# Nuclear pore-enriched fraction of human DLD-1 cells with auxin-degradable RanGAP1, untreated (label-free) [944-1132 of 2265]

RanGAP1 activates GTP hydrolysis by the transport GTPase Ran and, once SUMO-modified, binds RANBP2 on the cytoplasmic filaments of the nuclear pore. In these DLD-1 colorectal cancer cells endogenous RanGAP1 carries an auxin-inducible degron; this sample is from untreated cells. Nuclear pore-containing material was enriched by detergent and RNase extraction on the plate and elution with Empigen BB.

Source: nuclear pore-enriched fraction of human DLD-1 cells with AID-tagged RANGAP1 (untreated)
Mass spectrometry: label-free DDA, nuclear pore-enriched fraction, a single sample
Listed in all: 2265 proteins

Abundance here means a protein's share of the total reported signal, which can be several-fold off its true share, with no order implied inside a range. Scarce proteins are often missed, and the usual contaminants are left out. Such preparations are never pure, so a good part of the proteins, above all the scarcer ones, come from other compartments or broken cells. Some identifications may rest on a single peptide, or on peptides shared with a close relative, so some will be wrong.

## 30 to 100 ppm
AAK1, AP2-associated protein kinase 1 — annotated in: cell membrane and membrane
ABI2, Abl interactor 2 — annotated in: cytoplasm and nucleus
ANAPC7, Anaphase-promoting complex subunit 7 — annotated in: cytoplasm and cytoskeleton
APTX, Aprataxin — annotated in: nucleus and nucleoplasm
ARHGEF2, Rho guanine nucleotide exchange factor 2 — annotated in: cytoplasm and cytoskeleton
ARID1B, AT-rich interactive domain-containing protein 1B — annotated in: nucleus
ARL6IP4, ADP-ribosylation factor-like protein 6-interacting protein 4 — annotated in: nucleus and nucleolus
ASPH, Aspartyl/asparaginyl beta-hydroxylase — annotated in: endoplasmic reticulum and sarcoplasmic reticulum membrane
BAZ2A, Bromodomain adjacent to zinc finger domain protein 2A — annotated in: nucleus and nucleolus
BCL7C, B-cell CLL/lymphoma 7 protein family member C
BICRA, BRD4-interacting chromatin-remodeling complex-associated protein — annotated in: nucleus
BOP1, Ribosome biogenesis protein BOP1 — annotated in: nucleus and nucleolus
BRAP, BRCA1-associated protein — annotated in: cytoplasm
BRD7, Bromodomain-containing protein 7 — annotated in: nucleus and chromosome
BRD9, Bromodomain-containing protein 9 — annotated in: nucleus
BRIX1, Ribosome biogenesis protein BRX1 homolog — annotated in: nucleus and nucleolus
BRPF1, Peregrin — annotated in: nucleus and chromosome
CBLL1, E3 ubiquitin-protein ligase Hakai — annotated in: nucleus and nucleoplasm
CCNT1, Cyclin-T1 — annotated in: nucleus
CD55, Complement decay-accelerating factor — annotated in: cell membrane and secreted
CDC20, Cell division cycle protein 20 homolog — annotated in: cytoplasm and cytoskeleton
CEMIP, Cell migration-inducing and hyaluronan-binding protein — annotated in: nucleus and cytoplasm
CENPU, Centromere protein U — annotated in: cytoplasm and nucleus
CEP68, Centrosomal protein of 68 kDa — annotated in: cytoplasm and cytoskeleton
CHAF1B, Chromatin assembly factor 1 subunit B — annotated in: nucleus and cytoplasm
CHD3, Chromodomain-helicase-DNA-binding protein 3 — annotated in: nucleus and pml body
CHID1, Chitinase domain-containing protein 1 — annotated in: secreted and lysosome
CLIP1, CAP-Gly domain-containing linker protein 1 — annotated in: cytoplasm and cytoskeleton
CLP1, Polyribonucleotide 5'-hydroxyl-kinase Clp1 — annotated in: nucleus
CPSF3, Cleavage and polyadenylation specificity factor subunit 3 — annotated in: nucleus
CSNK1D, Casein kinase I isoform delta — annotated in: cytoplasm and nucleus
CUTC, Copper homeostasis protein cutC homolog — annotated in: cytoplasm and nucleus
CWC22, Pre-mRNA-splicing factor CWC22 homolog — annotated in: nucleus
CYFIP1, Cytoplasmic FMR1-interacting protein 1 — annotated in: cytoplasm and perinuclear region
DCAF13, DDB1- and CUL4-associated factor 13 — annotated in: nucleus and nucleolus
DCTN2, Dynactin subunit 2 — annotated in: cytoplasm and cytoskeleton
DDX42, ATP-dependent RNA helicase DDX42 — annotated in: cytoplasm and nucleus
DDX50, ATP-dependent RNA helicase DDX50 — annotated in: nucleus and nucleolus
DECR1, 2,4-dienoyl-CoA reductase [(3E)-enoyl-CoA-producing], mitochondrial — annotated in: mitochondrion
DOCK6, Dedicator of cytokinesis protein 6 — annotated in: cytoplasm and perinuclear region
DOCK9, Dedicator of cytokinesis protein 9 — annotated in: endomembrane system
DPYSL3, Dihydropyrimidinase-related protein 3 — annotated in: cytoplasm and cell projection
DTD1, D-aminoacyl-tRNA deacylase 1 — annotated in: nucleus and cytoplasm
EEFSEC, Selenocysteine-specific elongation factor — annotated in: cytoplasm and nucleus
EIF3B, Eukaryotic translation initiation factor 3 subunit B — annotated in: cytoplasm and stress granule
EIF5A, Eukaryotic translation initiation factor 5A-1 — annotated in: cytoplasm and nucleus
EPC2, Enhancer of polycomb homolog 2 — annotated in: nucleus
EPCAM, Epithelial cell adhesion molecule — annotated in: lateral cell membrane and cell junction
ERH, Enhancer of rudimentary homolog — annotated in: nucleus
ERLIN2, Erlin-2 — annotated in: endoplasmic reticulum
EVPL, Envoplakin — annotated in: cell junction and desmosome
FNBP4, Formin-binding protein 4
FNDC3A, Fibronectin type-III domain-containing protein 3A — annotated in: Golgi
FXR2, RNA-binding protein FXR2 — annotated in: cytoplasm and cytoplasmic ribonucleoprotein granule
G3BP1, Ras GTPase-activating protein-binding protein 1 — annotated in: cytoplasm and cytosol
GPATCH8, G patch domain-containing protein 8
GPC1, Glypican-1 — annotated in: cell membrane and endosome
GSK3B, Glycogen synthase kinase-3 beta — annotated in: cytoplasm and nucleus
GTF2F1, General transcription factor IIF subunit 1 — annotated in: nucleus
GTSE1, G2 and S phase-expressed protein 1 — annotated in: cytoplasm and cytoskeleton
H1-2, Histone H1.2 — annotated in: nucleus and chromosome
H1-3, Histone H1.3 — annotated in: nucleus and chromosome
HELLS, Lymphoid-specific helicase — annotated in: nucleus
HIP1R, Huntingtin-interacting protein 1-related protein — annotated in: cytoplasm and perinuclear region
HMG20A, High mobility group protein 20A — annotated in: nucleus
HMGB3, High mobility group protein B3 — annotated in: nucleus and chromosome
HNRNPH1, Heterogeneous nuclear ribonucleoprotein H — annotated in: nucleus and nucleoplasm
HNRNPH3, Heterogeneous nuclear ribonucleoprotein H3 — annotated in: nucleus
HSD17B8, (3R)-3-hydroxyacyl-CoA dehydrogenase — annotated in: mitochondrion
HSPD1, 60 kDa heat shock protein, mitochondrial — annotated in: mitochondrion
ILKAP, Integrin-linked kinase-associated serine/threonine phosphatase 2C — annotated in: cytoplasm
ISOC1, Isochorismatase domain-containing protein 1
ITPR3, Inositol 1,4,5-trisphosphate-gated calcium channel ITPR3 — annotated in: endoplasmic reticulum and cytoplasmic vesicle
ITPRID2, Protein ITPRID2 — annotated in: cytoplasm
KANSL1, KAT8 regulatory NSL complex subunit 1 — annotated in: nucleus and chromosome
LAMA3, Laminin subunit alpha-3 — annotated in: secreted and extracellular space
LAMB3, Laminin subunit beta-3 — annotated in: secreted and extracellular space
LARP1, La-related protein 1 — annotated in: cytoplasm and cytoplasmic granule
LENG8, Leukocyte receptor cluster member 8
LIN54, Protein lin-54 homolog — annotated in: nucleus
MAGI3, Membrane-associated guanylate kinase, WW and PDZ domain-containing protein 3 — annotated in: cell membrane and cell junction
MAGT1, Dolichyl-diphosphooligosaccharide--protein glycosyltransferase subunit MAGT1 — annotated in: cell membrane and endoplasmic reticulum
MAK16, Protein MAK16 homolog — annotated in: nucleus and nucleolus
MED13L, Mediator of RNA polymerase II transcription subunit 13-like — annotated in: nucleus
MED20, Mediator of RNA polymerase II transcription subunit 20 — annotated in: nucleus
MED23, Mediator of RNA polymerase II transcription subunit 23 — annotated in: nucleus
MED25, Mediator of RNA polymerase II transcription subunit 25 — annotated in: nucleus
MEN1, Menin — annotated in: nucleus
MLF2, Myeloid leukemia factor 2 — annotated in: cytoplasm and nucleus
MLLT1, Protein ENL — annotated in: nucleus
MORF4L2, Mortality factor 4-like protein 2 — annotated in: nucleus
MRGBP, MRG/MORF4L-binding protein — annotated in: nucleus
MYO5B, Unconventional myosin-Vb — annotated in: cytoplasm
NCAPH, Condensin complex subunit 2 — annotated in: nucleus and cytoplasm
NCBP3, Nuclear cap-binding protein subunit 3 — annotated in: nucleus and cytoplasm
NFIC, Nuclear factor 1 C-type — annotated in: nucleus
NFXL1, NF-X1-type zinc finger protein NFXL1 — annotated in: membrane
NHP2, H/ACA ribonucleoprotein complex subunit 2 — annotated in: nucleus and nucleolus
NHSL3, NHS-like protein 3
NOL7, U3 small nucleolar RNA-associated protein NOL7 — annotated in: nucleus and nucleolus
NOS1AP, Carboxyl-terminal PDZ ligand of neuronal nitric oxide synthase protein — annotated in: cell projection and filopodium
NSRP1, Nuclear speckle splicing regulatory protein 1 — annotated in: nucleus
NUP42, Nucleoporin NUP42 — annotated in: nucleus and nuclear pore complex
ODF2, Outer dense fiber protein 2 — annotated in: cytoplasm and cytoskeleton
ORC3, Origin recognition complex subunit 3 — annotated in: nucleus and chromosome
PAWR, PRKC apoptosis WT1 regulator protein — annotated in: cytoplasm and nucleus
PCBP2, Poly(rC)-binding protein 2 — annotated in: nucleus and cytoplasm
PDLIM1, PDZ and LIM domain protein 1 — annotated in: cytoplasm and cytoskeleton
PELP1, Proline-, glutamic acid- and leucine-rich protein 1 — annotated in: nucleus and nucleolus
PHF14, PHD finger protein 14 — annotated in: nucleus and chromosome
PHF2, Lysine-specific demethylase PHF2 — annotated in: nucleus and nucleolus
PHGDH, D-3-phosphoglycerate dehydrogenase
PNISR, Arginine/serine-rich protein PNISR — annotated in: nucleus
POLR2A, DNA-directed RNA polymerase II subunit RPB1
POLR2B, DNA-directed RNA polymerase II subunit RPB2 — annotated in: nucleus
PPIF, Peptidyl-prolyl cis-trans isomerase F, mitochondrial — annotated in: mitochondrion
PPP1CA, Serine/threonine-protein phosphatase PP1-alpha catalytic subunit — annotated in: cytoplasm and nucleus
PPP1R8, Nuclear inhibitor of protein phosphatase 1 — annotated in: nucleus and cytoplasm
PPWD1, Peptidylprolyl isomerase domain and WD repeat-containing protein 1 — annotated in: nucleus
PTPN13, Tyrosine-protein phosphatase non-receptor type 13 — annotated in: cytoplasm and cytoskeleton
PYCR2, Pyrroline-5-carboxylate reductase 2 — annotated in: cytoplasm and mitochondrion
QSOX1, Sulfhydryl oxidase 1 — annotated in: Golgi and secreted
RBM12B, RNA-binding protein 12B
RBM3, RNA-binding protein 3 — annotated in: nucleus and cytoplasm
RBMXL1, RNA binding motif protein, X-linked-like-1 — annotated in: nucleus
RPL11, Large ribosomal subunit protein uL5 — annotated in: nucleus and nucleolus
RPL12, Large ribosomal subunit protein uL11 — annotated in: cytoplasm
RPL14, Large ribosomal subunit protein eL14 — annotated in: cytoplasm
RPL18, Large ribosomal subunit protein eL18 — annotated in: cytoplasm and cytosol
RPL22, Large ribosomal subunit protein eL22 — annotated in: cytoplasm
RPL28, Large ribosomal subunit protein eL28 — annotated in: cytoplasm
RPS10, Small ribosomal subunit protein eS10 — annotated in: cytoplasm and nucleus
RPS23, Small ribosomal subunit protein uS12 — annotated in: cytoplasm and cytosol
RPS27, Small ribosomal subunit protein eS27 — annotated in: cytoplasm and nucleus
RPS6, Small ribosomal subunit protein eS6 — annotated in: cytoplasm and nucleus
RREB1, Ras-responsive element-binding protein 1 — annotated in: nucleus
RRP7A, Ribosomal RNA-processing protein 7 homolog A — annotated in: nucleus and nucleolus
RRP8, Ribosomal RNA-processing protein 8 — annotated in: nucleus and nucleolus
RTF1, RNA polymerase-associated protein RTF1 homolog — annotated in: nucleus and nucleoplasm
SAMD9, Sterile alpha motif domain-containing protein 9 — annotated in: cytoplasm
SDCBP, Syntenin-1 — annotated in: cell junction and focal adhesion
SEC24C, Protein transport protein Sec24C — annotated in: cytoplasmic vesicle and copii-coated vesicle membrane
SELENOH, Selenoprotein H
SF3B4, Splicing factor 3B subunit 4 — annotated in: nucleus
SHKBP1, SH3KBP1-binding protein 1 — annotated in: lysosome
SIRT6, NAD-dependent protein deacylase sirtuin-6 — annotated in: nucleus and chromosome
SKP1, S-phase kinase-associated protein 1
SLC25A3, Solute carrier family 25 member 3 — annotated in: mitochondrion
SLC2A1, Solute carrier family 2, facilitated glucose transporter member 1 — annotated in: cell membrane and melanosome
SMARCAL1, SWI/SNF-related matrix-associated actin-dependent regulator of chromatin subfamily A-like protein 1 — annotated in: nucleus
SNRPD2, Small nuclear ribonucleoprotein Sm D2 — annotated in: cytoplasm and cytosol
SP3, Transcription factor Sp3 — annotated in: nucleus and pml body
SPECC1, Cytospin-B — annotated in: nucleus and membrane
SPOUT1, 28S rRNA (uridine-N(3))-methyltransferase — annotated in: cytoplasm and cytoskeleton
SPTY2D1, Protein SPT2 homolog — annotated in: nucleus and nucleolus
SRCAP, Helicase SRCAP — annotated in: nucleus
SRP14, Signal recognition particle 14 kDa protein — annotated in: cytoplasm
SRSF2, Serine/arginine-rich splicing factor 2 — annotated in: nucleus and nucleoplasm
SRSF5, Serine/arginine-rich splicing factor 5 — annotated in: nucleus
SYTL2, Synaptotagmin-like protein 2 — annotated in: cytoplasm and cell membrane
TADA2B, Transcriptional adapter 2-beta — annotated in: nucleus
TAF10, Transcription initiation factor TFIID subunit 10 — annotated in: nucleus
TAF2, Transcription initiation factor TFIID subunit 2 — annotated in: nucleus
TAF9, Transcription initiation factor TFIID subunit 9 — annotated in: nucleus
TBL1XR1, F-box-like/WD repeat-containing protein TBL1XR1 — annotated in: nucleus
TBL2, Transducin beta-like protein 2
TFRC, Transferrin receptor protein 1 — annotated in: cell membrane and melanosome
TNKS1BP1, 182 kDa tankyrase-1-binding protein — annotated in: nucleus and cytoplasm
TRA2A, Transformer-2 protein homolog alpha — annotated in: nucleus
TRAF4, TNF receptor-associated factor 4 — annotated in: cytoplasm and nucleus
TRIP12, E3 ubiquitin-protein ligase TRIP12 — annotated in: nucleus and nucleoplasm
TRMT6, tRNA (adenine(58)-N(1))-methyltransferase non-catalytic subunit TRM6 — annotated in: nucleus
TRMT61A, tRNA (adenine(58)-N(1))-methyltransferase catalytic subunit TRMT61A — annotated in: nucleus
TUBB1, Tubulin beta-1 chain — annotated in: cytoplasm and cytoskeleton
TUFM, Elongation factor Tu, mitochondrial — annotated in: mitochondrion
TXLNA, Alpha-taxilin
UBN2, Ubinuclein-2
UGP2, UTP--glucose-1-phosphate uridylyltransferase — annotated in: cytoplasm
UIMC1, BRCA1-A complex subunit RAP80 — annotated in: nucleus
URB1, Nucleolar pre-ribosomal-associated protein 1 — annotated in: nucleus and nucleolus
UTP3, Something about silencing protein 10 — annotated in: nucleus and nucleolus
WASL, Actin nucleation-promoting factor WASL — annotated in: cytoplasm and cytoskeleton
WDR6, tRNA (34-2'-O)-methyltransferase regulator WDR6 — annotated in: cytoplasm
WDR74, WD repeat-containing protein 74 — annotated in: nucleus and nucleolus
WRAP53, Telomerase Cajal body protein 1 — annotated in: nucleus and cajal body
XRN1, 5'-3' exoribonuclease 1 — annotated in: cytoplasm
ZCCHC9, Zinc finger CCHC domain-containing protein 9 — annotated in: nucleus and nucleolus
ZMYM3, Zinc finger MYM-type protein 3 — annotated in: nucleus
ZNF609, Zinc finger protein 609 — annotated in: nucleus